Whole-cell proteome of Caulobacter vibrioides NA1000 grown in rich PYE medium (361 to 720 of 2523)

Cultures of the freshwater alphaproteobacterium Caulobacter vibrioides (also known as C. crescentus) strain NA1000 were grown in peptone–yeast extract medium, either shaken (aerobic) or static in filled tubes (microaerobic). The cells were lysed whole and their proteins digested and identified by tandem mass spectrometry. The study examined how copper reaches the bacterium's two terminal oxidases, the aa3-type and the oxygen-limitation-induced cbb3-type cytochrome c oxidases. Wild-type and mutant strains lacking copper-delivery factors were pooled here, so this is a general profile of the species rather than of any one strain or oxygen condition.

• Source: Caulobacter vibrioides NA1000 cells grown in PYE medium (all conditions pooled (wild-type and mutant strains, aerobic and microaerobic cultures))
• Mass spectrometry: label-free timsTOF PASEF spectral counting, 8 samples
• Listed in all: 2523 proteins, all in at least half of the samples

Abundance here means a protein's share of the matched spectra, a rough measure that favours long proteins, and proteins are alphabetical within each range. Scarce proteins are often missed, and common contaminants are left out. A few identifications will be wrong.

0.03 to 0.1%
accB (Biotin carboxyl carrier protein of acetyl-CoA carboxylase); accD (Acetyl-coenzyme A carboxylase carboxyl transferase subunit beta); argC (N-acetyl-gamma-glutamyl-phosphate reductase); aroB (3-dehydroquinate synthase); atpH (ATP synthase subunit delta); B7Z12_00745 (Polyribonucleotide nucleotidyltransferase); B7Z12_00875 (NifU family protein); B7Z12_00940 (Heme biosynthesis protein HemY); B7Z12_01170 (histidine kinase); B7Z12_01305 (NADPH:quinone oxidoreductase); B7Z12_01535 (Peptidase M16); B7Z12_01675 (Lipoprotein); B7Z12_01845 (Glutathione S-transferase); B7Z12_01955 (Cytochrome); B7Z12_02355 (D-glycerate dehydrogenase); B7Z12_02560 (Carboxypeptidase); B7Z12_02580 (Inositol monophosphatase); B7Z12_02645 (Phosphate ABC transporter ATP-binding protein); B7Z12_02775 (NAD(P)H-quinone oxidoreductase); B7Z12_02825 (NAD(P) transhydrogenase subunit beta); B7Z12_02995 (Thioredoxin); B7Z12_03215 (Multidrug ABC transporter ATP-binding protein); B7Z12_03225 (Protein QmcA); B7Z12_03445 (CoA transferase subunit A); B7Z12_03450 (Succinyl-CoA--3-ketoacid-CoA transferase); B7Z12_03605 (Chemotaxis protein); B7Z12_03885 (Ribonuclease D); B7Z12_03905 (Dihydropyrimidine dehydrogenase); B7Z12_04000 (Chromosome-partitioning protein ParB).
B7Z12_04125 (histidine kinase); B7Z12_04175 (OmpA-like domain-containing protein); B7Z12_04390 (Nucleoside hydrolase); B7Z12_04645 (HlyC/CorC family transporter); B7Z12_04765 (DNA recombination protein RmuC homolog); B7Z12_04995 (TonB-dependent receptor); B7Z12_05495 (Sigma-54-dependent Fis family transcriptional regulator); B7Z12_05630 (carbamoyl-phosphate synthase (glutamine-hydrolyzing)); B7Z12_05660 (Aminopeptidase); B7Z12_05810 (TonB-dependent receptor); B7Z12_06030 (Threonine synthase); B7Z12_06180 (Putrescine-binding periplasmic protein); B7Z12_06265 (5-aminolevulinate synthase); B7Z12_06400 (ASCH domain-containing protein); B7Z12_07065 (Enoyl-CoA hydratase); B7Z12_07495 (Acetolactate synthase large subunit); B7Z12_07895 (S9 family peptidase); B7Z12_07985 (NAD-dependent dehydratase); B7Z12_08390 (Flagellar protein FliL); B7Z12_08495 (thioredoxin-dependent peroxiredoxin); B7Z12_08760 (LacI family transcriptional regulator); B7Z12_08880 (PTS fructose transporter subunit IIA); B7Z12_08975 (Class II aldolase); B7Z12_09040 (Sel1 repeat family protein); B7Z12_09045 (Right-handed parallel beta-helix repeat-containing protein); B7Z12_09335 (Dual-specificity RNA pseudouridine synthase RluF); B7Z12_09720 (TonB-dependent receptor); B7Z12_10270 (L-methionine gamma-lyase); B7Z12_10315 (Sulfotransferase domain-containing protein).
B7Z12_10370 (Penicillin-binding protein 1A); B7Z12_10390 (thioredoxin-dependent peroxiredoxin); B7Z12_10410 (Alpha/beta hydrolase); B7Z12_10435 (Fe-S cluster assembly ATPase SufC); B7Z12_10975 (Hsp70 family protein); B7Z12_11380 (CCA tRNA nucleotidyltransferase); B7Z12_11490 (Methylmalonyl-CoA mutase); B7Z12_11545 (Sporulation protein); B7Z12_12185 (CarD family transcriptional regulator); B7Z12_12205 (OmpA-like domain-containing protein); B7Z12_12550 (Polyhydroxyalkanoate synthesis repressor PhaR); B7Z12_12930 (DNA-binding transcriptional regulator NtrC); B7Z12_13160 (Oxidoreductase); B7Z12_13510 (Electron transfer flavoprotein subunit alpha); B7Z12_13525 (Corrinoid adenosyltransferase); B7Z12_13770 (Sigma-54-dependent Fis family transcriptional regulator); B7Z12_13810 (Hypoxanthine phosphoribosyltransferase); B7Z12_13960 (Isoquinoline 1-oxidoreductase); B7Z12_14570 (Lactoylglutathione lyase); B7Z12_15020 (Heat-shock protein); B7Z12_15025 (Methyltransferase); B7Z12_15235 (Uncharacterized protein); B7Z12_15455 (Outer membrane chaperone Skp); B7Z12_15540 (Biopolymer transporter ExbD); B7Z12_15745 (Pseudouridine synthase); B7Z12_15900 (50S ribosomal protein L13); B7Z12_16145 (MucR family transcriptional regulator); B7Z12_17560 (Nitrogen regulatory protein P-II); B7Z12_17800 (dATP pyrophosphohydrolase).
B7Z12_18745 (Hemolysin secretion protein D); B7Z12_18800 (phosphoribosylaminoimidazolesuccinocarboxamide synthase); B7Z12_18805 (Cell shape-determining protein MreC); B7Z12_19150 (Cell cycle transcriptional regulator CtrA); B7Z12_20090 (Oxacillin resistance protein FmtC); B7Z12_20250 (D-xylose 1-dehydrogenase); B7Z12_21060 (Elongation factor Tu); B7Z12_21330 (Cobalamin biosynthesis protein CbiG); bfr (Bacterioferritin); bioB (Biotin synthase); CA606_00180 (Aldo/keto reductase); CA606_00190 (CoA ester lyase); CA606_00510 (Aminopeptidase); CA606_00525 (3-deoxy-manno-octulosonate cytidylyltransferase); CA606_01145 (TldD/PmbA family protein); CA606_01480 (histidine kinase); CA606_01560 (Competence/damage-inducible protein A); CA606_01625 (TonB-dependent receptor); CA606_01640 (Porin); CA606_01710 (Choline dehydrogenase); CA606_01755 (ABC transporter substrate-binding protein); CA606_01765 (ABC transporter ATP-binding protein); CA606_01940 (Alanine--glyoxylate aminotransferase family protein); CA606_02395 (FkbM family methyltransferase); CA606_02440 (AIM24 family protein); CA606_02480 (Chitooligosaccharide deacetylase); CA606_02605 (Phasin family protein); CA606_02760 (12-oxophytodienoate reductase); CA606_02895 (Serine hydrolase).
CA606_02980 (Iron-sulfur cluster carrier protein); CA606_03010 (ABC transporter ATP-binding protein); CA606_03130 (Polyprenyl synthetase family protein); CA606_03800 (Penicillin-binding protein); CA606_03895 (Aminotransferase); CA606_03985 (NYN domain-containing protein); CA606_04120 (Chemotaxis protein MotB); CA606_04245 (Circularly permuted type 2 ATP-grasp protein); CA606_04295 (Phenylalanine-4-hydroxylase); CA606_04330 (MFS transporter); CA606_04740 (ABC transporter ATP-binding protein); CA606_05030 (NADH-quinone oxidoreductase subunit L); CA606_05290 (Vitamin B12-dependent ribonucleotide reductase); CA606_05435 (Cysteine desulfurase); CA606_05520 (GGDEF domain-containing protein); CA606_05680 (Probable branched-chain-amino-acid aminotransferase); CA606_05735 (2-acylglycerophosphoethanolamine acyltransferase); CA606_05880 (Single-stranded DNA-binding protein); CA606_05945 (MoxR family ATPase); CA606_05960 (Universal stress protein); CA606_06090 (NAD(P)/FAD-dependent oxidoreductase); CA606_06470 (Homoserine dehydrogenase); CA606_06610 (MucR family transcriptional regulator); CA606_06630 (3-hydroxyisobutyryl-CoA hydrolase); CA606_06655 (Delta-aminolevulinic acid dehydratase); CA606_06810 (DUF2497 domain-containing protein); CA606_06865 (Pimeloyl-CoA dehydrogenase small subunit); CA606_07900 (Pyruvate dehydrogenase E1 component); CA606_07905 (AcrB/AcrD/AcrF family protein).
CA606_07990 (Methyltransferase); CA606_08255 (TonB-dependent receptor); CA606_08375 (Dihydroorotase); CA606_08435 (Amidohydrolase); CA606_08660 (DUF4198 domain-containing protein); CA606_08755 (TlpA family protein disulfide reductase); CA606_08825 (prephenate dehydrogenase); CA606_08905 (2'-deoxycytidine 5'-triphosphate deaminase); CA606_09430 (LacI family DNA-binding transcriptional regulator); CA606_09490 (Acyl-CoA dehydrogenase); CA606_09525 (Energy transducer TonB); CA606_09665 (5-oxoprolinase); CA606_09680 (Nitronate monooxygenase); CA606_10115 (Sugar kinase); CA606_10120 (DUF885 domain-containing protein); CA606_10215 (DUF4139 domain-containing protein); CA606_10430 (Probable ATP-binding protein YbiT); CA606_10555 (TonB-dependent receptor); CA606_10610 (TonB-dependent receptor); CA606_10640 (Copper resistance system multicopper oxidase); CA606_10840 (Transcriptional regulator); CA606_10910 (Gluconate kinase); CA606_11090 (Riboflavin synthase); CA606_11385 (DEAD-box ATP-dependent RNA helicase RhpA); CA606_11465 (Dihydroxy-acid dehydratase); CA606_11520 (Efflux pump membrane transporter); CA606_11525 (Transporter); CA606_12100 (Isocitrate lyase); CA606_12425 (Adenine deaminase).
CA606_12460 (3-hydroxyacyl-CoA dehydrogenase); CA606_12465 (Serine hydrolase); CA606_12495 (Efflux RND transporter periplasmic adaptor subunit); CA606_12500 (AcrB/AcrD/AcrF family protein); CA606_12625 (phosphoserine transaminase); CA606_12760 (YmdB family metallophosphoesterase); CA606_12885 (Inositol-1-monophosphatase); CA606_12995 (DUF1013 domain-containing protein); CA606_13605 (Proline iminopeptidase); CA606_14060 (NAD(+) diphosphatase); CA606_14155 (Two-component system response regulator); CA606_14205 (DNA-binding response regulator); CA606_14280 (Thioredoxin family protein); CA606_14310 (TonB-dependent receptor); CA606_14435 (ABC transporter ATP-binding protein); CA606_14830 (Uncharacterized protein); CA606_14855 (2-octaprenyl-6-methoxyphenyl hydroxylase); CA606_14955 (NAD-glutamate dehydrogenase); CA606_15005 (Acyl-[acyl-carrier-protein] dehydrogenase MbtN); CA606_15020 (3-hydroxyacyl-CoA dehydrogenase); CA606_15100 (Putative NADH dehydrogenase/NAD(P)H nitroreductase CA606_15100); CA606_15130 (PhoH-like protein); CA606_15245 (TonB-dependent siderophore receptor); CA606_15250 (Fe2+-dependent dioxygenase); CA606_15280 (Xanthine dehydrogenase family protein molybdopterin-binding subunit); CA606_15365 (enoyl-CoA hydratase); CA606_15590 (Succinate CoA transferase); CA606_15695 (DNA translocase FtsK); CA606_15790 (S9 family peptidase).
CA606_15920 (Aldo/keto reductase); CA606_15950 (MaoC family dehydratase); CA606_15960 (DUF1993 domain-containing protein); CA606_15990 (Acyl-CoA thioesterase 2); CA606_16230 (Complex I NDUFA9 subunit family protein); CA606_16410 (Aminopeptidase); CA606_16600 (Ferredoxin reductase); CA606_16735 (Copper chaperone PCu(A)C); CA606_16865 (Response regulator); CA606_16950 (acetyl-CoA C-acyltransferase); CA606_16980 (LemA family protein); CA606_17175 (ABC transporter ATP-binding protein); CA606_17185 (Peptidase S10); CA606_17205 (Glutamate--cysteine ligase); CA606_17340 (Polyisoprenoid-binding protein); CA606_17365 (FAD-binding oxidoreductase); CA606_17525 (DUF5117 domain-containing protein); CA606_17635 (Amino acid permease); CA606_17655 (Methyl-accepting chemotaxis protein); CA606_17715 (TonB-dependent receptor); CA606_17735 (TonB-dependent receptor); CA606_18740 (TonB-dependent receptor); CA606_18815 (Aspartate aminotransferase family protein); CA606_18845 (TonB-dependent receptor); CA606_18875 (Pyridine nucleotide-disulfide oxidoreductase domain-containing protein 2); CA606_18945 (DUF72 domain-containing protein); CA606_18950 (L-serine dehydratase); CA606_18955 (Peptidase M20); CA606_19065 (Acyl-CoA dehydrogenase).
CA606_19110 (Protein meaA); CA606_19345 (Alpha/beta hydrolase); CA606_19515 (3-hydroxybutyryl-CoA dehydrogenase); CA606_19620 (Peptidase M20); CA606_19670 (Parvulin-like PPIase); CA606_19705 (DUF4198 domain-containing protein); CC0633 (Rhamnan synthesis protein F); ccoG (Cytochrome c oxidase accessory protein CcoG); cheYII (CheYII); chpT (ChpT); cobQ (Cobyric acid synthase); cobT (Cobaltochelatase subunit CobT); coq7 (3-demethoxyubiquinol 3-hydroxylase); cpaB (CpaB); cpaC (CpaC); cpaD (CpaD); cysN (Multifunctional fusion protein); cysS (Cysteine--tRNA ligase); dapA (4-hydroxy-tetrahydrodipicolinate synthase); der (GTPase Der); divA (Penicillin binding protein B); dksA (RNA polymerase-binding transcription factor DksA); dnaC (DNA polymerase III delta prime subunit); dnaG (DNA primase); dnaJ (Chaperone protein DnaJ); dnaX (DNA polymerase III subunit gamma/tau); efp (Elongation factor P); engB (Probable GTP-binding protein EngB); era (GTPase Era).
fabH (Beta-ketoacyl-[acyl-carrier-protein] synthase III); flbT (Probable flagellum biosynthesis repressor protein FlbT); folD (Bifunctional protein FolD); folE (GTP cyclohydrolase 1); fsa (Probable transaldolase); fur (Ferric uptake regulation protein); glk (Glucokinase); glmU (Bifunctional protein GlmU); glnE (Bifunctional glutamine synthetase adenylyltransferase/adenylyl-removing enzyme); glpX (Fructose-1,6-bisphosphatase); gmd (GDP-mannose 4,6-dehydratase); grpE (Protein GrpE); gshB (Glutathione synthetase); hemC (Porphobilinogen deaminase); hemE (Uroporphyrinogen decarboxylase); hemH (Ferrochelatase); hflX (GTPase HflX); hisG (ATP phosphoribosyltransferase); hldD (ADP-L-glycero-D-manno-heptose-6-epimerase); hldE (Bifunctional protein HldE); hmgA (Homogentisate 1,2-dioxygenase); hpf (Ribosome hibernation promoting factor); hppA (K(+)-insensitive pyrophosphate-energized proton pump); hutH (Histidine ammonia-lyase); ihfA (Integration host factor subunit alpha); ilvB (Acetolactate synthase); ispG (4-hydroxy-3-methylbut-2-en-1-yl diphosphate synthase (flavodoxin)); kynA (Tryptophan 2,3-dioxygenase); lepB (Signal peptidase I).
leuB (3-isopropylmalate dehydrogenase); lexA (LexA repressor); ligA (DNA ligase); lipA (Lipoyl synthase); lysA (Diaminopimelate decarboxylase); map (Methionine aminopeptidase); mce (Methylmalonyl-CoA epimerase); metC (Cystathionine beta-lyase); miaB (tRNA-2-methylthio-N(6)-dimethylallyladenosine synthase); mltG (Endolytic murein transglycosylase); mrdA (Penicillin-binding protein 2); murC (UDP-N-acetylmuramate--L-alanine ligase); murD (UDP-N-acetylmuramoylalanine--D-glutamate ligase); murE (UDP-N-acetylmuramoyl-L-alanyl-D-glutamate--2,6-diaminopimelate ligase); nuoI (NADH-quinone oxidoreductase subunit I); obgE (GTPase Obg); opgH (Glucans biosynthesis glucosyltransferase H); pepA (Probable cytosol aminopeptidase); pgi (Glucose-6-phosphate isomerase); pheT (Phenylalanine--tRNA ligase beta subunit); phnC (Phosphonate ABC transporter ATP-binding protein); phoU (Phosphate-specific transport system accessory protein PhoU); ppa (Inorganic pyrophosphatase); prfA (Peptide chain release factor 1); prmA (Ribosomal protein L11 methyltransferase); prmC (Release factor glutamine methyltransferase); pseI (Pseudaminic acid synthase); purH (Bifunctional purine biosynthesis protein PurH); purM (Phosphoribosylformylglycinamidine cyclo-ligase).
purQ (Phosphoribosylformylglycinamidine synthase subunit PurQ); purU (Formyltetrahydrofolate deformylase); pyk (Pyruvate kinase); pyrB (Aspartate carbamoyltransferase); pyrH (Uridylate kinase); Q6AWZ5 (Glutamine-dependent NAD(+) synthetase); queF (NADPH-dependent 7-cyano-7-deazaguanine reductase); radA (DNA repair protein RadA); ribD (Riboflavin biosynthesis protein RibD); rnd (Ribonuclease D); rph (Ribonuclease PH); rpiA (Ribose-5-phosphate isomerase A); rplK (Large ribosomal subunit protein uL11); rplP (Large ribosomal subunit protein uL16); rplR (Large ribosomal subunit protein uL18); rplT (Large ribosomal subunit protein bL20); rplU (Large ribosomal subunit protein bL21); rplW (Large ribosomal subunit protein uL23); rplX (Large ribosomal subunit protein uL24); rpmC (Large ribosomal subunit protein uL29); rpmE (Large ribosomal subunit protein bL31); rpmF (Large ribosomal subunit protein bL32); rpoH (RNA polymerase sigma factor RpoH); rpsT (Small ribosomal subunit protein bS20); rpsU (Small ribosomal subunit protein bS21); rsfS (Ribosomal silencing factor RsfS); ruvB (Holliday junction branch migration complex subunit RuvB); secB (Protein-export protein SecB); secF (Protein-export membrane protein SecF).
secY (Protein translocase subunit SecY); smc (Chromosome partition protein Smc); sppA (Signal peptide peptidase SppA); sseA (3-mercaptopyruvate sulfurtransferase); thrB (Homoserine kinase); tolB (Tol-Pal system protein TolB); trxB (Thioredoxin reductase); uvrB (UvrABC system protein B); wbqX (Putative mannosyltransferase); wbqY (Putative mannosyltransferase); wbqZ (Putative mannosyltransferase); xdhB (Xanthine dehydrogenase molybdopterin binding subunit).